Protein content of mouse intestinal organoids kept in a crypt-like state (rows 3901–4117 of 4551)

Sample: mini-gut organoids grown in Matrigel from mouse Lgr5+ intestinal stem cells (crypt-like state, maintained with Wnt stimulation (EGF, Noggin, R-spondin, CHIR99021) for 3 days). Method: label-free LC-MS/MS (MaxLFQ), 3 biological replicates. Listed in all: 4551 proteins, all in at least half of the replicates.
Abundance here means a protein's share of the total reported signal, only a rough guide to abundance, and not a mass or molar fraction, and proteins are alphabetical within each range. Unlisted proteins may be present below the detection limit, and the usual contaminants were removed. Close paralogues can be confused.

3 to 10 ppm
Abcb6 (ATP-binding cassette sub-family B member 6) [Q9DC29]; Abcg2 (Broad substrate specificity ATP-binding cassette transporter ABCG2) [Q7TMS5]; Abhd16a (Phosphatidylserine lipase ABHD16A) [Q9Z1Q2]; Acp2 (Lysosomal acid phosphatase) [P24638]; Actbl2 (Beta-actin-like protein 2) [Q8BFZ3]; Afap1l1 (Actin filament-associated protein 1-like 1) [Q8BZI0]; Agpat3 (1-acyl-sn-glycerol-3-phosphate acyltransferase gamma) [Q9D517]; Agrn (Agrin) [A2ASQ1]; Aifm2 (Ferroptosis suppressor protein 1) [Q8BUE4]; Akr1c18/Akr1c21/Akr1c6 (Aldo-keto reductase family 1 member C18) [Q8K023]; Ankle2 (Ankyrin repeat and LEM domain-containing protein 2) [Q6P1H6]; Ankzf1 (tRNA endonuclease ANKZF1) [Q80UU1]; Appl2 (DCC-interacting protein 13-beta) [Q8K3G9]; Arhgef10l (Rho guanine nucleotide exchange factor 10-like protein) [A2AWP8]; Arid2 (AT-rich interactive domain-containing protein 2) [E9Q7E2]; Arih2 (E3 ubiquitin-protein ligase ARIH2) [Q9Z1K6]; Armc6 (Armadillo repeat-containing protein 6) [Q8BNU0]; Arrdc1 (Arrestin domain-containing protein 1) [Q99KN1]; Auh (Methylglutaconyl-CoA hydratase, mitochondrial) [Q9JLZ3]; Aurka (Aurora kinase A) [P97477]; Bacc1 (BPTF-associated chromatin complex component 1) [Q9DCT6]; Bad (Bcl2-associated agonist of cell death) [Q61337]; Bche (Cholinesterase) [Q03311].
Bid (BH3-interacting domain death agonist) [P70444]; Bin1 (Myc box-dependent-interacting protein 1) [O08539]; Bin3 (Bridging integrator 3) [Q9JI08]; Brd7 (Bromodomain-containing protein 7) [O88665]; Ccdc90b (Coiled-coil domain-containing protein 90B, mitochondrial) [Q8C3X2]; Ccnt1 (Cyclin-T1) [Q9QWV9]; Cdk12 (Cyclin-dependent kinase 12) [Q14AX6]; Cep250 (Centrosome-associated protein CEP250) [Q60952]; Cetn2/Cetn1 (Centrin-2) [Q9R1K9]; Cgas (Cyclic GMP-AMP synthase) [Q8C6L5]; Chmp3 (Charged multivesicular body protein 3) [Q9CQ10]; Chrac1 (Chromatin accessibility complex protein 1) [Q9JKP8]; Cirbp (Cold-inducible RNA-binding protein) [P60824]; Cnpy4 (Protein canopy homolog 4) [Q8BQ47]; Cobl (Protein cordon-bleu) [Q5NBX1]; Csad (Cysteine sulfinic acid decarboxylase) [Q9DBE0]; Ctdspl2 (CTD small phosphatase-like protein 2) [Q8BG15]; Ctps2 (CTP synthase 2) [P70303]; Cybrd1 (Plasma membrane ascorbate-dependent reductase CYBRD1) [Q925G2]; Cyp2c37 (Cytochrome P450 2C37) [P56654]; Dapk2 (Death-associated protein kinase 2) [Q8VDF3]; Dennd10 (DENN domain-containing protein 10) [Q9D8N2]; Dip2b (Disco-interacting protein 2 homolog B) [Q3UH60].
Dlgap4 (Disks large-associated protein 4) [B1AZP2]; Dnaaf10 (Dynein axonemal assembly factor 10) [Q8BGF3]; Dnaaf5 (Dynein axonemal assembly factor 5) [B9EJR8]; Dnajc25 (DnaJ homolog subfamily C member 25) [A2ALW5]; Dock5 (Dedicator of cytokinesis protein 5) [B2RY04]; Dph1 (2-(3-amino-3-carboxypropyl)histidine synthase subunit 1) [Q5NCQ5]; Dpp7 (Dipeptidyl peptidase 2) [Q9ET22]; Dram2 (DNA damage-regulated autophagy modulator protein 2) [Q9CR48]; Dtx3l (E3 ubiquitin-protein ligase DTX3L) [Q3UIR3]; Edem3 (ER degradation-enhancing alpha-mannosidase-like protein 3) [Q2HXL6]; Eef2k (Eukaryotic elongation factor 2 kinase) [O08796]; Efnb1 (Ephrin-B1) [P52795]; Ei24 (Etoposide-induced protein 2.4) [Q61070]; Eif2ak2 (Interferon-induced, double-stranded RNA-activated protein kinase) [Q03963]; Eif4g3 (Eukaryotic translation initiation factor 4 gamma 3) [Q80XI3]; Elf1 (ETS-related transcription factor Elf-1) [Q60775]; Elmo1 (Engulfment and cell motility protein 1) [Q8BPU7]; Elp4 (Elongator complex protein 4) [Q9ER73]; Epb41l4b (Band 4.1-like protein 4B) [Q9JMC8]; Erbb3 (Receptor tyrosine-protein kinase erbB-3) [Q61526]; Erlec1 (Endoplasmic reticulum lectin 1) [Q8VEH8]; Ezh2 (Histone-lysine N-methyltransferase EZH2) [Q61188]; F3 (Tissue factor) [P20352].
Fhip1b (FHF complex subunit HOOK-interacting protein 1B) [Q3U2I3]; Flad1 (FAD synthase) [Q8R123]; Fmc1 (Protein FMC1 homolog) [Q9CR13]; Fmo4 (Dimethylaniline monooxygenase [N-oxide-forming] 4) [Q8VHG0]; Fn1 (Fibronectin) [P11276]; Foxred1 (FAD-dependent oxidoreductase domain-containing protein 1) [Q3TQB2]; Fpgs (Folylpolyglutamate synthase, mitochondrial) [P48760]; Fto (Alpha-ketoglutarate-dependent dioxygenase FTO) [Q8BGW1]; Fyttd1 (UAP56-interacting factor) [Q91Z49]; Galnt2 (Polypeptide N-acetylgalactosaminyltransferase 2) [Q6PB93]; Gemin7 (Gem-associated protein 7) [Q9CWY4]; Get4 (Golgi to ER traffic protein 4 homolog) [Q9D1H7]; Glipr2 (Golgi-associated plant pathogenesis-related protein 1) [Q9CYL5]; Gmpr2 (GMP reductase 2) [Q99L27]; Gopc (Golgi-associated PDZ and coiled-coil motif-containing protein) [Q8BH60]; Gpt (Alanine aminotransferase 1) [Q8QZR5]; Gramd2b (GRAM domain-containing protein 2B) [Q6PEM6]; Gripap1 (GRIP1-associated protein 1) [Q8VD04]; Gtf2h4 (General transcription factor IIH subunit 4) [O70422]; Guf1 (Translation factor Guf1, mitochondrial) [Q8C3X4]; Hdac6 (Protein deacetylase HDAC6) [Q9Z2V5]; Hsd3b3/Hsd3b6 (3 beta-hydroxysteroid dehydrogenase/Delta 5-->4-isomerase type 3) [P26150]; Ibtk (Inhibitor of Bruton tyrosine kinase) [Q6ZPR6].
Inpp5b (Type II inositol 1,4,5-trisphosphate 5-phosphatase) [Q8K337]; Inppl1 (Phosphatidylinositol 3,4,5-trisphosphate 5-phosphatase 2) [Q6P549]; Insr (Insulin receptor) [P15208]; Itga1 (Integrin alpha-1) [Q3V3R4]; Jmjd6 (Bifunctional arginine demethylase and lysyl-hydroxylase JMJD6) [Q9ERI5]; Kcnk1 (Potassium channel subfamily K member 1) [O08581]; Kcnq1 (Potassium voltage-gated channel subfamily KQT member 1) [P97414]; Kif3a (Kinesin-like protein KIF3A) [P28741]; Lipa (Lysosomal acid lipase/cholesteryl ester hydrolase) [Q9Z0M5]; Lipt1 (Lipoyl amidotransferase LIPT1, mitochondrial) [Q8VCM4]; Lmbrd1 (Lysosomal cobalamin transport escort protein LMBD1) [Q8K0B2]; Lmbrd2 (G-protein coupled receptor-associated protein LMBRD2) [Q8C561]; Lrch1 (Leucine-rich repeat and calponin homology domain-containing protein 1) [P62046]; Lyplal1 (Lysophospholipase-like protein 1) [Q3UFF7]; Man2b2 (Epididymis-specific alpha-mannosidase) [O54782]; Map2k6 (Dual specificity mitogen-activated protein kinase kinase 6) [P70236]; Med23 (Mediator of RNA polymerase II transcription subunit 23) [Q80YQ2]; Minpp1 (Multiple inositol polyphosphate phosphatase 1) [Q9Z2L6]; Mlh1 (DNA mismatch repair protein Mlh1) [Q9JK91]; Mmaa (Methylmalonic aciduria type A homolog, mitochondrial) [Q8C7H1]; Mtf2 (Metal-response element-binding transcription factor 2) [Q02395]; Mtg1 (Mitochondrial ribosome-associated GTPase 1) [Q8R2R6]; Mtm1 (Myotubularin) [Q9Z2C5].
Mtus1 (Microtubule-associated tumor suppressor 1 homolog) [Q5HZI1]; Naa20 (N-alpha-acetyltransferase 20) [P61600]; Naip1 (Baculoviral IAP repeat-containing protein 1a) [Q9QWK5]; Ncaph2 (Condensin-2 complex subunit H2) [Q8BSP2]; Ncdn (Neurochondrin) [Q9Z0E0]; Nck1 (SH2/SH3 adapter protein Nck1) [Q99M51]; Ndrg2 (Protein NDRG2) [Q9QYG0]; Ndufaf5 (Arginine-hydroxylase NDUFAF5, mitochondrial) [A2APY7]; Nedd1 (Protein NEDD1) [P33215]; Ngly1 (Peptide-N(4)-(N-acetyl-beta-glucosaminyl)asparagine amidase) [Q9JI78]; Nhsl1 (NHS-like protein 1) [Q8CAF4]; Nosip (Nitric oxide synthase-interacting protein) [Q9D6T0]; Nrap (Nebulin-related-anchoring protein) [Q80XB4]; Nrm (Nurim) [Q8VC65]; Nt5c3b (7-methylguanosine phosphate-specific 5'-nucleotidase) [Q3UFY7]; Nudt16 (U8 snoRNA-decapping enzyme) [Q6P3D0]; Nudt9 (ADP-ribose pyrophosphatase, mitochondrial) [Q8BVU5]; Oasl1 (2'-5'-oligoadenylate synthase-like protein 1) [Q8VI94]; Pals1 (Protein PALS1) [Q9JLB2]; Pars2 (Probable proline--tRNA ligase, mitochondrial) [Q8CFI5]; Patl1 (Protein PAT1 homolog 1) [Q3TC46]; Pdk2 ([Pyruvate dehydrogenase (acetyl-transferring)] kinase isozyme 2, mitochondrial) [Q9JK42]; Pdp1 ([Pyruvate dehydrogenase [acetyl-transferring]]-phosphatase 1, mitochondrial) [Q3UV70].
Pdx1 (Pancreas/duodenum homeobox protein 1) [P52946]; Pex1 (Peroxisomal ATPase PEX1) [Q5BL07]; Pggt1b (Geranylgeranyl transferase type-1 subunit beta) [Q8BUY9]; Pi4k2b (Phosphatidylinositol 4-kinase type 2-beta) [Q8CBQ5]; Pi4ka (Phosphatidylinositol 4-kinase alpha) [E9Q3L2]; Pip4k2c (Phosphatidylinositol 5-phosphate 4-kinase type-2 gamma) [Q91XU3]; Plpp6 (Polyisoprenoid diphosphate/phosphate phosphohydrolase PLPP6) [Q9D4F2]; Polr2d (DNA-directed RNA polymerase II subunit RPB4) [Q9D7M8]; Ppp2r2d (Serine/threonine-protein phosphatase 2A 55 kDa regulatory subunit B delta isoform) [Q925E7]; Prap1 (Proline-rich acidic protein 1) [Q80XD8]; Prorsd1 (Prolyl-tRNA synthetase associated domain-containing protein 1) [Q9D820]; Psmg3 (Proteasome assembly chaperone 3) [Q9CZH3]; Q80WR5 (UPF0688 protein C1orf174 homolog); Q9D7E4 (UPF0449 protein C19orf25 homolog); Q9D937 (Uncharacterized protein C11orf98 homolog); Rab17 (Ras-related protein Rab-17) [P35292]; Rabggtb (Geranylgeranyl transferase type-2 subunit beta) [P53612]; Rabl6 (Rab-like protein 6) [Q5U3K5]; Ranbp10 (Ran-binding protein 10) [Q6VN19]; Rbbp6 (E3 ubiquitin-protein ligase RBBP6) [P97868]; Rbmx2 (RNA-binding motif protein, X-linked 2) [Q8R0F5]; Rnaseh2a (Ribonuclease H2 subunit A) [Q9CWY8]; Rnaset2b/Rnaset2a (Ribonuclease T2-B) [C0HKG6].
Rpp25l (Ribonuclease P protein subunit p25-like protein) [Q99JH1]; Rsrc2 (Arginine/serine-rich coiled-coil protein 2) [A2RTL5]; Rtkn (Rhotekin) [Q8C6B2]; Rybp (RING1 and YY1-binding protein) [Q8CCI5]; Sap30 (Histone deacetylase complex subunit SAP30) [O88574]; Sdc4 (Syndecan-4) [O35988]; Sdcbp2 (Syntenin-2) [Q99JZ0]; Sh3glb2 (Endophilin-B2) [Q8R3V5]; Shc1 (SHC-transforming protein 1) [P98083]; Slc26a2 (Sulfate transporter) [Q62273]; Slc30a5 (Proton-coupled zinc antiporter SLC30A5) [Q8R4H9]; Smad3 (Mothers against decapentaplegic homolog 3) [Q8BUN5]; Sorl1 (Sortilin-related receptor) [O88307]; Sp3 (Transcription factor Sp3) [O70494]; Spats2 (Spermatogenesis-associated serine-rich protein 2) [Q8K1N4]; Spryd7 (SPRY domain-containing protein 7) [Q3TFQ1]; Sqstm1 (Sequestosome-1) [Q64337]; St3gal4 (CMP-N-acetylneuraminate-beta-galactosamide-alpha-2,3-sialyltransferase 4) [Q91Y74]; Stam2 (Signal transducing adapter molecule 2) [O88811]; Stard3nl (STARD3 N-terminal-like protein) [Q9DCI3]; Stard5 (StAR-related lipid transfer protein 5) [Q9EPQ7]; Stim2 (Stromal interaction molecule 2) [P83093]; Stk25 (Serine/threonine-protein kinase 25) [Q9Z2W1].
Stk38l (Serine/threonine-protein kinase 38-like) [Q7TSE6]; Surf2 (Surfeit locus protein 2) [P09926]; Syf2 (Pre-mRNA-splicing factor SYF2) [Q9D198]; Taf6 (Transcription initiation factor TFIID subunit 6) [Q62311]; Taf9/Taf9b (Transcription initiation factor TFIID subunit 9) [Q8VI33]; Tbc1d22a (TBC1 domain family member 22A) [Q8R5A6]; Tbc1d5 (TBC1 domain family member 5) [Q80XQ2]; Tbc1d8b (TBC1 domain family member 8B) [A3KGB4]; Tbce (Tubulin-specific chaperone E) [Q8CIV8]; Tdp2 (Tyrosyl-DNA phosphodiesterase 2) [Q9JJX7]; Tep1 (Telomerase protein component 1) [P97499]; Thnsl2 (Threonine synthase-like 2) [Q80W22]; Tmc4 (Voltage-gated chloride channel TMC4) [Q7TQ65]; Tmprss4 (Transmembrane protease serine 4) [Q8VCA5]; Tmx4 (Thioredoxin-related transmembrane protein 4) [Q8C0L0]; Tom1l2 (TOM1-like protein 2) [Q5SRX1]; Tor1a (Torsin-1A) [Q9ER39]; Tpk1 (Thiamine pyrophosphokinase 1) [Q9R0M5]; Trappc1 (Trafficking protein particle complex subunit 1) [Q5NCF2]; Trappc4 (Trafficking protein particle complex subunit 4) [Q9ES56]; Trim16 (Tripartite motif-containing protein 16) [Q99PP9]; Ttc1 (Tetratricopeptide repeat protein 1) [Q91Z38]; Ubac2 (Ubiquitin-associated domain-containing protein 2) [Q8R1K1].
Ugt2b17 (UDP-glucuronosyltransferase 2B17) [P17717]; Uqcc2 (Ubiquinol-cytochrome c reductase complex assembly factor 2) [Q9CQY6]; Vma22 (Vacuolar ATPase assembly protein VMA22) [Q8VE99]; Vps4a (Vacuolar protein sorting-associated protein 4A) [Q8VEJ9]; Washc2 (WASH complex subunit 2) [Q6PGL7]; Wdr6 (tRNA (34-2'-O)-methyltransferase regulator WDR6) [Q99ME2]; Wdr70 (WD repeat-containing protein 70) [Q3TWF6]; Zbtb8os (Protein archease) [Q505B7]; Zdbf2 (DBF4-type zinc finger-containing protein 2 homolog) [Q5SS00]; Znf143/Znf76 (Zinc finger protein 143) [O70230].